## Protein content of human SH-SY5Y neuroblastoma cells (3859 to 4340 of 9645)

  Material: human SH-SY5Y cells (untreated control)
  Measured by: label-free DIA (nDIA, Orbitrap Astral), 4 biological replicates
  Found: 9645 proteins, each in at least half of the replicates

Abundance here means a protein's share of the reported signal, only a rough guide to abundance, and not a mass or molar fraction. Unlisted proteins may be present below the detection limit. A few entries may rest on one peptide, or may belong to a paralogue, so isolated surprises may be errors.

| gene | accession | share (ppm) |
| --- | --- | --- |
| SERPINB1 | P30740 | 29 |
| LGALS3 | P17931 | 29 |
| ATL1 | Q8WXF7 | 29 |
| FOCAD | Q5VW36 | 29 |
| RXRB | P28702 | 29 |
| SMC6 | Q96SB8 | 29 |
| NQO2 | P16083 | 29 |
| RNF214 | Q8ND24 | 29 |
| MARCHF5 | Q9NX47 | 29 |
| NBAS | A2RRP1 | 29 |
| NUDT10 | Q8NFP7 | 29 |
| GPC1 | P35052 | 29 |
| ATP5MJ | P56378 | 29 |
| RPL22L1 | Q6P5R6 | 29 |
| CCDC59 | Q9P031 | 29 |
| MPG | P29372 | 29 |
| COQ6 | Q9Y2Z9 | 29 |
| BLOC1S1 | P78537 | 29 |
| SPART | Q8N0X7 | 29 |
| ANO6 | Q4KMQ2 | 29 |
| POLE | Q07864 | 29 |
| PLOD2 | O00469 | 29 |
| PRAF2 | O60831 | 29 |
| VASP | P50552 | 29 |
| CWC27 | Q6UX04 | 29 |
| NAF1 | Q96HR8 | 29 |
| PRKCI | P41743 | 29 |
| P3H3 | Q8IVL6 | 29 |
| TOR1B | O14657 | 29 |
| THOC7 | Q6I9Y2 | 29 |
| ELP5 | Q8TE02 | 29 |
| HAUS4 | Q9H6D7 | 29 |
| TBP | P20226 | 29 |
| IPO11 | Q9UI26 | 29 |
| RSRC1 | Q96IZ7 | 29 |
| CAMSAP1 | Q5T5Y3 | 29 |
| TBC1D10B | Q4KMP7 | 29 |
| PLK1 | P53350 | 29 |
| COL6A3 | P12111 | 29 |
| SPAG5 | Q96R06 | 29 |
| ADAM9 | Q13443 | 29 |
| XRN1 | Q8IZH2 | 29 |
| MFSD10 | Q14728 | 29 |
| C1orf198 | Q9H425 | 29 |
| HEATR6 | Q6AI08 | 29 |
| NRDE2 | Q9H7Z3 | 29 |
| CCDC93 | Q567U6 | 29 |
| SLC20A1 | Q8WUM9 | 29 |
| GAK | O14976 | 29 |
| VPS36 | Q86VN1 | 29 |
| CD151 | P48509 | 29 |
| TBX3 | O15119 | 29 |
| INTS9 | Q9NV88 | 29 |
| OGFOD1 | Q8N543 | 29 |
| TRAPPC4 | Q9Y296 | 29 |
| MCM3AP | O60318 | 29 |
| CTH | P32929 | 29 |
| SREK1 | Q8WXA9 | 29 |
| COG1 | Q8WTW3 | 29 |
| SDE2 | Q6IQ49 | 29 |
| MORF4L1 | Q9UBU8 | 29 |
| SEC24A | O95486 | 29 |
| NECAP1 | Q8NC96 | 28 |
| AMDHD2 | Q9Y303 | 28 |
| FTH1 | P02794 | 28 |
| ERGIC3 | Q9Y282 | 28 |
| RAB43 | Q86YS6 | 28 |
| KAT7 | O95251 | 28 |
| MAU2 | Q9Y6X3 | 28 |
| NT5C | Q8TCD5 | 28 |
| PAPSS2 | O95340 | 28 |
| VPS26C | O14972 | 28 |
| SFT2D3 | Q587I9 | 28 |
| TEAD1 | P28347 | 28 |
| PTGR3 | Q8N4Q0 | 28 |
| ERCC2 | P18074 | 28 |
| IRAK4 | Q9NWZ3 | 28 |
| HECW2 | Q9P2P5 | 28 |
| PPP1R2 | P41236 | 28 |
| AKAP17A | Q02040 | 28 |
| SYNRG | Q9UMZ2 | 28 |
| PPOX | P50336 | 28 |
| PGR | P06401 | 28 |
| DSN1 | Q9H410 | 28 |
| NPTN | Q9Y639 | 28 |
| NT5C3A | Q9H0P0 | 28 |
| IMPACT | Q9P2X3 | 28 |
| LRRC8A | Q8IWT6 | 28 |
| ITPR1 | Q14643 | 28 |
| IQGAP3 | Q86VI3 | 28 |
| MAD1L1 | Q9Y6D9 | 28 |
| SDAD1 | Q9NVU7 | 28 |
| GNPDA2 | Q8TDQ7 | 28 |
| ARMCX1 | Q9P291 | 28 |
| INSM2 | Q96T92 | 28 |
| AKAP1 | Q92667 | 28 |
| HS1BP3 | Q53T59 | 28 |
| WASHC4 | Q2M389 | 28 |
| RAB39B | Q96DA2 | 28 |
| DPH2 | Q9BQC3 | 28 |
| TAF12 | Q16514 | 28 |
| PURB | Q96QR8 | 28 |
| UBE2E2 | Q96LR5 | 28 |
| CAMK1D | Q8IU85 | 28 |
| TIMM17B | O60830 | 28 |
| TAP2 | Q03519 | 28 |
| VPS13A | Q96RL7 | 28 |
| TMEM87A | Q8NBN3 | 28 |
| TCP11L1 | Q9NUJ3 | 28 |
| ARAP1 | Q96P48 | 28 |
| TOR1A | O14656 | 28 |
| RAI1 | Q7Z5J4 | 28 |
| TOM1L1 | O75674 | 28 |
| STAT4 | Q14765 | 28 |
| ASAP1 | Q9ULH1 | 28 |
| BRPF1 | P55201 | 28 |
| ARFGAP3 | Q9NP61 | 28 |
| CDC42BPA | Q5VT25 | 28 |
| HECTD3 | Q5T447 | 28 |
| SMDT1 | Q9H4I9 | 28 |
| HOOK3 | Q86VS8 | 28 |
| MPZL1 | O95297 | 28 |
| FBXO3 | Q9UK99 | 28 |
| SPDL1 | Q96EA4 | 28 |
| STAMBPL1 | Q96FJ0 | 28 |
| CERT1 | Q9Y5P4 | 28 |
| BPGM | P07738 | 28 |
| CUL7 | Q14999 | 28 |
| ALG2 | Q9H553 | 28 |
| CNRIP1 | Q96F85 | 28 |
| KCTD12 | Q96CX2 | 28 |
| PICALM | Q13492 | 28 |
| ARVCF | O00192 | 28 |
| ATXN2 | Q99700 | 28 |
| KDM4F | A0A1W2PPD8 | 28 |
| WDR44 | Q5JSH3 | 28 |
| PARP4 | Q9UKK3 | 28 |
| KIF1B | O60333 | 28 |
| NCBP3 | Q53F19 | 28 |
| ORC6 | Q9Y5N6 | 28 |
| NUMBL | Q9Y6R0 | 27 |
| CCDC117 | Q8IWD4 | 27 |
| DCUN1D4 | Q92564 | 27 |
| MEX3A | A1L020 | 27 |
| MYO9A | B2RTY4 | 27 |
| CENPA | P49450 | 27 |
| TRAPPC13 | A5PLN9 | 27 |
| FNBP4 | Q8N3X1 | 27 |
| ADPGK | Q9BRR6 | 27 |
| ARHGAP12 | Q8IWW6 | 27 |
| KIF3A | Q9Y496 | 27 |
| NF1 | P21359 | 27 |
| CD63 | P08962 | 27 |
| ZFYVE1 | Q9HBF4 | 27 |
| VPS33A | Q96AX1 | 27 |
| EGLN1 | Q9GZT9 | 27 |
| INCENP | Q9NQS7 | 27 |
| MKRN2 | Q9H000 | 27 |
| RNF114 | Q9Y508 | 27 |
| CREBBP | Q92793 | 27 |
| FOXK2 | Q01167 | 27 |
| PIKFYVE | Q9Y2I7 | 27 |
| STAT5B | P51692 | 27 |
| AK6 | Q9Y3D8 | 27 |
| KLHDC8A | Q8IYD2 | 27 |
| CEND1 | Q8N111 | 27 |
| SNIP1 | Q8TAD8 | 27 |
| ABRAXAS2 | Q15018 | 27 |
| HAUS5 | O94927 | 27 |
| AKAP13 | Q12802 | 27 |
| GOLT1B | Q9Y3E0 | 27 |
| KRI1 | Q8N9T8 | 27 |
| PRKG2 | Q13237 | 27 |
| MCU | Q8NE86 | 27 |
| TKTL2 | Q9H0I9 | 27 |
| NCAPG2 | Q86XI2 | 27 |
| GEMIN2 | O14893 | 27 |
| DCLK3 | Q9C098 | 27 |
| BRIP1 | Q9BX63 | 27 |
| SLIT1 | O75093 | 27 |
| SLC39A10 | Q9ULF5 | 27 |
| HIP1R | O75146 | 27 |
| MVK | Q03426 | 27 |
| FNDC3A | Q9Y2H6 | 27 |
| PARD6G | Q9BYG4 | 27 |
| ZFYVE19 | Q96K21 | 27 |
| URB1 | O60287 | 27 |
| INSR | P06213 | 27 |
| RBM19 | Q9Y4C8 | 27 |
| NDC80 | O14777 | 27 |
| MRM1 | Q6IN84 | 27 |
| CXXC5 | Q7LFL8 | 27 |
| PIP4K2B | P78356 | 27 |
| LACTB2 | Q53H82 | 27 |
| ECHDC1 | Q9NTX5 | 27 |
| WDR73 | Q6P4I2 | 27 |
| YAF2 | Q8IY57 | 27 |
| NFATC2IP | Q8NCF5 | 27 |
| POMGNT2 | Q8NAT1 | 27 |
| CNPY4 | Q8N129 | 27 |
| POLR2I | P36954 | 27 |
| UBE2G2 | P60604 | 27 |
| SEPTIN5 | Q99719 | 27 |
| COX20 | Q5RI15 | 27 |
| LPIN1 | Q14693 | 27 |
| ARRB2 | P32121 | 27 |
| SLC6A2 | P23975 | 27 |
| XPO4 | Q9C0E2 | 27 |
| DDR1 | Q08345 | 27 |
| PXDN | Q92626 | 27 |
| PGK2 | P07205 | 27 |
| STX8 | Q9UNK0 | 27 |
| MED16 | Q9Y2X0 | 27 |
| UCKL1 | Q9NWZ5 | 27 |
| PRMT3 | O60678 | 27 |
| YEATS2 | Q9ULM3 | 27 |
| ANK3 | Q12955 | 27 |
| ABR | Q12979 | 26 |
| GK | P32189 | 26 |
| AAK1 | Q2M2I8 | 26 |
| MMS22L | Q6ZRQ5 | 26 |
| YIPF6 | Q96EC8 | 26 |
| CTSL | P07711 | 26 |
| MED18 | Q9BUE0 | 26 |
| CD58 | P19256 | 26 |
| HACL1 | Q9UJ83 | 26 |
| DDR2 | Q16832 | 26 |
| LGALSL | Q3ZCW2 | 26 |
| TBC1D9B | Q66K14 | 26 |
| SLC35A2 | P78381 | 26 |
| POLR3D | P05423 | 26 |
| ALG1 | Q9BT22 | 26 |
| PDCD2 | Q16342 | 26 |
| DCUN1D1 | Q96GG9 | 26 |
| DCP1A | Q9NPI6 | 26 |
| RNGTT | O60942 | 26 |
| STX4 | Q12846 | 26 |
| PGM2L1 | Q6PCE3 | 26 |
| TOLLIP | Q9H0E2 | 26 |
| GPALPP1 | Q8IXQ4 | 26 |
| ATP5IF1 | Q9UII2 | 26 |
| MECR | Q9BV79 | 26 |
| ZNHIT2 | Q9UHR6 | 26 |
| PLEKHH1 | Q9ULM0 | 26 |
| UBAC1 | Q9BSL1 | 26 |
| MAP3K20 | Q9NYL2 | 26 |
| SLC44A2 | Q8IWA5 | 26 |
| FGL1 | Q08830 | 26 |
| APTX | Q7Z2E3 | 26 |
| XRCC4 | Q13426 | 26 |
| DCX | O43602 | 26 |
| STARD7 | Q9NQZ5 | 26 |
| COQ5 | Q5HYK3 | 26 |
| PHACTR4 | Q8IZ21 | 26 |
| YIF1A | O95070 | 26 |
| CD59 | P13987 | 26 |
| AGTRAP | Q6RW13 | 26 |
| HMG20B | Q9P0W2 | 26 |
| NCAPD3 | P42695 | 26 |
| HPDL | Q96IR7 | 26 |
| TUBGCP4 | Q9UGJ1 | 26 |
| C2orf49 | Q9BVC5 | 26 |
| KEAP1 | Q14145 | 26 |
| TMEM128 | Q5BJH2 | 26 |
| GTF2H2 | Q13888 | 26 |
| RILPL1 | Q5EBL4 | 26 |
| MRFAP1 | Q9Y605 | 26 |
| TMED8 | Q6PL24 | 26 |
| MTCL2 | O94964 | 26 |
| MED29 | Q9NX70 | 26 |
| TRIM26 | Q12899 | 26 |
| FADD | Q13158 | 26 |
| KIN | O60870 | 26 |
| OVCA2 | Q8WZ82 | 26 |
| ANTXR1 | Q9H6X2 | 26 |
| KHDRBS3 | O75525 | 26 |
| RTL8A | Q9BWD3 | 26 |
| SETD2 | Q9BYW2 | 26 |
| TUSC2 | O75896 | 26 |
| NIPBL | Q6KC79 | 26 |
| CHM | P24386 | 26 |
| VMA22 | Q96NT0 | 26 |
| NDE1 | Q9NXR1 | 26 |
| RCC1L | Q96I51 | 26 |
| PHC3 | Q8NDX5 | 26 |
| NUDT9 | Q9BW91 | 26 |
| SNX8 | Q9Y5X2 | 26 |
| IQGAP2 | Q13576 | 26 |
| USE1 | Q9NZ43 | 26 |
| DCTN6 | O00399 | 26 |
| CTCF | P49711 | 26 |
| WFS1 | O76024 | 26 |
| ANKS1A | Q92625 | 26 |
| TMEM65 | Q6PI78 | 26 |
| HCCS | P53701 | 26 |
| PTGR2 | Q8N8N7 | 26 |
| SHTN1 | A0MZ66 | 26 |
| METTL5 | Q9NRN9 | 26 |
| KIAA1191 | Q96A73 | 26 |
| SLC44A1 | Q8WWI5 | 26 |
| CIZ1 | Q9ULV3 | 26 |
| PIP4K2C | Q8TBX8 | 26 |
| RANBP9 | Q96S59 | 26 |
| PCYT1B | Q9Y5K3 | 26 |
| FDFT1 | P37268 | 26 |
| RALGAPB | Q86X10 | 26 |
| WDCP | Q9H6R7 | 26 |
| REEP4 | Q9H6H4 | 26 |
| ADA | P00813 | 26 |
| FBRSL1 | Q9HCM7 | 26 |
| PHF8 | Q9UPP1 | 26 |
| ZNHIT6 | Q9NWK9 | 26 |
| SYF2 | O95926 | 26 |
| HEMK2 | Q9Y5N5 | 26 |
| MTMR14 | Q8NCE2 | 26 |
| ALKBH5 | Q6P6C2 | 25 |
| RAP1A | P62834 | 25 |
| NUDT11 | Q96G61 | 25 |
| SELENON | Q9NZV5 | 25 |
| APAF1 | O14727 | 25 |
| CPLX2 | Q6PUV4 | 25 |
| CBFA2T3 | O75081 | 25 |
| RIPK1 | Q13546 | 25 |
| C1orf52 | Q8N6N3 | 25 |
| ZMYND8 | Q9ULU4 | 25 |
| TMEM192 | Q8IY95 | 25 |
| GLE1 | Q53GS7 | 25 |
| JMJD6 | Q6NYC1 | 25 |
| RBMS3 | Q6XE24 | 25 |
| CEP97 | Q8IW35 | 25 |
| DNAJC12 | Q9UKB3 | 25 |
| KIF20A | O95235 | 25 |
| H6PD | O95479 | 25 |
| CDKAL1 | Q5VV42 | 25 |
| INF2 | Q27J81 | 25 |
| UQCC5 | Q8WVI0 | 25 |
| CHAC2 | Q8WUX2 | 25 |
| CCDC9 | Q9Y3X0 | 25 |
| SIPA1L3 | O60292 | 25 |
| SLF1 | Q9BQI6 | 25 |
| MOB4 | Q9Y3A3 | 25 |
| HDAC3 | O15379 | 25 |
| RBM6 | P78332 | 25 |
| CXXC1 | Q9P0U4 | 25 |
| RPP25 | Q9BUL9 | 25 |
| ANO10 | Q9NW15 | 25 |
| PPFIBP1 | Q86W92 | 25 |
| QRSL1 | Q9H0R6 | 25 |
| P4HA2 | O15460 | 25 |
| ACSF3 | Q4G176 | 25 |
| ZNF609 | O15014 | 25 |
| HERC2 | O95714 | 25 |
| RET | P07949 | 25 |
| HEXIM1 | O94992 | 25 |
| PMS1 | P54277 | 25 |
| MVB12A | Q96EY5 | 25 |
| C1D | Q13901 | 25 |
| FYTTD1 | Q96QD9 | 25 |
| FNDC1 | Q4ZHG4 | 25 |
| SETX | Q7Z333 | 25 |
| MAPRE3 | Q9UPY8 | 25 |
| KIF14 | Q15058 | 25 |
| TBC1D4 | O60343 | 25 |
| HEBP1 | Q9NRV9 | 25 |
| PRKD1 | Q15139 | 25 |
| GRK2 | P25098 | 25 |
| EAF1 | Q96JC9 | 25 |
| PML | P29590 | 25 |
| CTIF | O43310 | 25 |
| MTMR6 | Q9Y217 | 25 |
| OSGEPL1 | Q9H4B0 | 25 |
| FZD2 | Q14332 | 25 |
| RALGAPA1 | Q6GYQ0 | 25 |
| TMEM209 | Q96SK2 | 25 |
| LLGL1 | Q15334 | 25 |
| PICK1 | Q9NRD5 | 25 |
| LRCH3 | Q96II8 | 25 |
| KDELR1 | P24390 | 25 |
| DAG1 | Q14118 | 25 |
| AP1S2 | P56377 | 25 |
| TRIM32 | Q13049 | 25 |
| PDGFRB | P09619 | 25 |
| ZC3HC1 | Q86WB0 | 25 |
| XPC | Q01831 | 25 |
| EXD2 | Q9NVH0 | 25 |
| SMAD4 | Q13485 | 25 |
| SGF29 | Q96ES7 | 25 |
| BCL10 | O95999 | 25 |
| CNOT11 | Q9UKZ1 | 25 |
| DDX28 | Q9NUL7 | 25 |
| CST3 | P01034 | 25 |
| SMG1 | Q96Q15 | 25 |
| HAX1 | O00165 | 25 |
| GAMT | Q14353 | 25 |
| MARK3 | P27448 | 25 |
| BET1L | Q9NYM9 | 25 |
| AKT3 | Q9Y243 | 25 |
| ATP2B4 | P23634 | 25 |
| AKT1S1 | Q96B36 | 25 |
| ABHD16A | O95870 | 25 |
| ASRGL1 | Q7L266 | 25 |
| RABEP1 | Q15276 | 25 |
| NAA20 | P61599 | 25 |
| ZNF280C | Q8ND82 | 25 |
| TRAPPC2L | Q9UL33 | 25 |
| RANBP10 | Q6VN20 | 25 |
| PNPLA6 | Q8IY17 | 25 |
| LIMD2 | Q9BT23 | 25 |
| KIAA0319L | Q8IZA0 | 25 |
| LRSAM1 | Q6UWE0 | 25 |
| GLIPR2 | Q9H4G4 | 24 |
| CEP43 | O95684 | 24 |
| ZNF579 | Q8NAF0 | 24 |
| BUD13 | Q9BRD0 | 24 |
| ISCU | Q9H1K1 | 24 |
| TIMMDC1 | Q9NPL8 | 24 |
| CRLF3 | Q8IUI8 | 24 |
| ABCB6 | Q9NP58 | 24 |
| MGAT2 | Q10469 | 24 |
| POP5 | Q969H6 | 24 |
| NSD3 | Q9BZ95 | 24 |
| MLF2 | Q15773 | 24 |
| NUBP1 | P53384 | 24 |
| TCEAL4 | Q96EI5 | 24 |
| SPG21 | Q9NZD8 | 24 |
| DPY19L1 | Q2PZI1 | 24 |
| TENT4B | Q8NDF8 | 24 |
| FKBP7 | Q9Y680 | 24 |
| KYAT1 | Q16773 | 24 |
| EHBP1 | Q8NDI1 | 24 |
| NCOR1 | O75376 | 24 |
| SETDB1 | Q15047 | 24 |
| PBX2 | P40425 | 24 |
| TAB1 | Q15750 | 24 |
| GSTCD | Q8NEC7 | 24 |
| MAN2A1 | Q16706 | 24 |
| MAEA | Q7L5Y9 | 24 |
| RUSF1 | Q96GQ5 | 24 |
| EPB41L5 | Q9HCM4 | 24 |
| SPC25 | Q9HBM1 | 24 |
| BORCS5 | Q969J3 | 24 |
| CAND2 | O75155 | 24 |
| MLLT1 | Q03111 | 24 |
| ARFGEF2 | Q9Y6D5 | 24 |
| TRADD | Q15628 | 24 |
| PBXIP1 | Q96AQ6 | 24 |
| MAZ | P56270 | 24 |
| DIAPH2 | O60879 | 24 |
| LIX1L | Q8IVB5 | 24 |
| PDIA5 | Q14554 | 24 |
| PLCB4 | Q15147 | 24 |
| NUDT2 | P50583 | 24 |
| DUS3L | Q96G46 | 24 |
| TACC1 | O75410 | 24 |
| AMFR | Q9UKV5 | 24 |
| LIN54 | Q6MZP7 | 24 |
| SKP2 | Q13309 | 24 |
| PIAS2 | O75928 | 24 |
| NPC1 | O15118 | 24 |
| GGA3 | Q9NZ52 | 24 |
| ATPAF1 | Q5TC12 | 24 |
| CNTN1 | Q12860 | 24 |
| COG3 | Q96JB2 | 24 |
| SS18 | Q15532 | 24 |
| RIOK1 | Q9BRS2 | 24 |
| TRAPPC11 | Q7Z392 | 24 |
| NR2C2 | P49116 | 24 |
| GUSB | P08236 | 24 |
| DDA1 | Q9BW61 | 24 |
| GSN | P06396 | 24 |
| RHBDD2 | Q6NTF9 | 24 |
| PCCA | P05165 | 24 |
| FECH | P22830 | 24 |
| LRRC41 | Q15345 | 24 |
| TOP3B | O95985 | 24 |
| SLC25A19 | Q9HC21 | 24 |
| CIAO2A | Q9H5X1 | 24 |
| ZC3H7B | Q9UGR2 | 24 |
| PRDM10 | Q9NQV6 | 24 |
| PTAR1 | Q7Z6K3 | 24 |
| PTCD1 | O75127 | 24 |
| TNRC18 | O15417 | 24 |